CHLRE_43g760497v5 Clp R domain-containing protein, Chlamydomonas reinhardtii

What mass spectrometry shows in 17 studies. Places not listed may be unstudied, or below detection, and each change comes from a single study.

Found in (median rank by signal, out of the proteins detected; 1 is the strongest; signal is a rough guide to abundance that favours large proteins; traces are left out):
  cultured cells — #320 of 2300 (15 studies, middle half 270 to 420)

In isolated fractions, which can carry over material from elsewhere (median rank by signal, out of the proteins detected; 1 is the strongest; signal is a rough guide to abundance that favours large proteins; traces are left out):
  cultured cells, membranes — #220 of 1800 (1 study)
  cultured cells, thylakoids — #470 of 2200 (1 study)